**Vibrio natriegens proteome at high versus lowest salinity at 30 °C**

Cultures of the rapidly growing marine bacterium Vibrio natriegens were grown in bioreactors at 30 °C at the highest salinity level (S540) or the lowest (S0) and sampled at the second time point. Bacteria adapt to high salt partly by accumulating compatible solutes such as ectoine and glycine betaine.

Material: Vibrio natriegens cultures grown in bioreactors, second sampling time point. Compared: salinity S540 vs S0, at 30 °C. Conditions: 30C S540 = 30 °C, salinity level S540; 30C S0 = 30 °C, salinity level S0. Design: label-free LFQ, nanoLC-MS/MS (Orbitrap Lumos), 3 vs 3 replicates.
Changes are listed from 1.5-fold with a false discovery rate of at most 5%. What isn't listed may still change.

Of 522 proteins tested, 20 were higher and 31 lower in “30C S540” than in “30C S0”.

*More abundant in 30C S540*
BA894_08440 (Glycine betaine ABC transporter substrate-binding protein): 59×, 3/3 agree; BA894_18435 (Ligand-gated channel): 9.9×, 3/3 agree; dnaJ (Chaperone protein DnaJ): 4.7×, 2/2 agree; BA894_06080 (Leucine-responsive transcriptional regulator): 4×, 3/3 agree; BA894_11300 (Flagellin): 3.5×, 3/3 agree; BA894_07915 (Cbb3-type cytochrome c oxidase subunit): 3.2×, 3/3 agree; BA894_20465 (NrdH-redoxin): 3.2×, 2/2 agree; BA894_17000 (Phosphoenolpyruvate synthase): 3.1×, 3/3 agree; BA894_07765 (ABC-F family ATPase): 3×, 3/3 agree; BA894_11295 (Flagellin): 2.8×, 3/3 agree; BA894_09915 (Diguanylate cyclase): 2.7×, 3/3 agree; BA894_04610 (Citrate synthase): 2.6×, 3/3 agree; BA894_01930 (Peptidyl-prolyl cis-trans isomerase): 2.5×, 3/3 agree; BA894_19950 (Transcriptional regulator): 2.3×, 3/3 agree; BA894_05665 (Isocitrate dehydrogenase, NADP-dependent): 2.2×, 3/3 agree; BA894_10235 (Oligopeptide ABC transporter substrate-binding protein OppA): 2.2×, 3/3 agree; ppc (Phosphoenolpyruvate carboxylase): 2.1×, 3/3 agree; cmk (Cytidylate kinase): 2×, 3/3 agree; adk (Adenylate kinase): 1.9×, 3/3 agree; BA894_09475 (Peptidase): 1.6×, 3/3 agree.

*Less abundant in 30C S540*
grcA (Autonomous glycyl radical cofactor): 7.4×, 3/3 agree; BA894_13730 (Aspartokinase): 5.7×, 3/3 agree; BA894_04945 (Non-ribosomal peptide synthetase): 5.5×, 3/3 agree; BA894_02475 (Periplasmic serine endoprotease DegP-like): 4.2×, 3/3 agree; metE (5-methyltetrahydropteroyltriglutamate--homocysteine methyltransferase): 3.9×, 3/3 agree; BA894_05550 (UPF0304 protein BA894_05550): 3.9×, 2/2 agree; BA894_13075 (Oxidative stress defense protein): 3.9×, 3/3 agree; potD (Putrescine-binding periplasmic protein): 3.6×, 2/2 agree; purU (Formyltetrahydrofolate deformylase): 3.5×, 2/2 agree; BA894_23990 (Cold-shock protein): 3.4×, 3/3 agree.
BA894_15505 (Thiol:disulfide interchange protein): 3.1×, 3/3 agree; BA894_15290 (Uncharacterized protein): 3×, 3/3 agree; BA894_10605 (Aldehyde-alcohol dehydrogenase): 2.9×, 3/3 agree; BA894_13855 (Replicative DNA helicase): 2.7×, 2/2 agree; ppnP (Pyrimidine/purine nucleoside phosphorylase): 2.5×, 3/3 agree; gshA (Glutamate--cysteine ligase): 2.4×, 3/3 agree; ribA (GTP cyclohydrolase-2): 2.2×, 3/3 agree; gcvP (Glycine dehydrogenase (decarboxylating)): 2.2×, 3/3 agree; BA894_05570 (Formate acetyltransferase): 2.1×, 3/3 agree; BA894_09600 (Elongation factor P-like protein): 2.1×, 3/3 agree.
zwf (Glucose-6-phosphate 1-dehydrogenase): 2×, 3/3 agree; cysD (Sulfate adenylyltransferase subunit 2): 1.8×, 3/3 agree; gcvH (Glycine cleavage system H protein): 1.7×, 3/3 agree; serC (Phosphoserine aminotransferase): 1.6×, 3/3 agree; BA894_13070 (D-3-phosphoglycerate dehydrogenase): 1.6×, 3/3 agree; cysN (Sulfate adenylyltransferase subunit 1): 1.5×, 3/3 agree.

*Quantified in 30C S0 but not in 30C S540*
BA894_04930 (Isochorismate synthase): 3/3 replicates; BA894_04940 (Isochorismatase): 3/3 replicates; BA894_23380 (ABC transporter substrate-binding protein): 3/3 replicates; BA894_09550 (Aminotransferase class III): 3/3 replicates; pyrF (Orotidine 5-phosphate decarboxylase): 3/3 replicates.

Uptake of glycine betaine appears prominent: its ABC transporter binding protein is almost 60-fold higher at high salinity. Among the lower proteins are fermentation-related enzymes (GrcA, pyruvate formate-lyase, aldehyde-alcohol dehydrogenase) and enzymes of serine, glycine-cleavage and sulfate assimilation. Isochorismate synthase and isochorismatase were detected only at the lowest salinity, as were a few other proteins.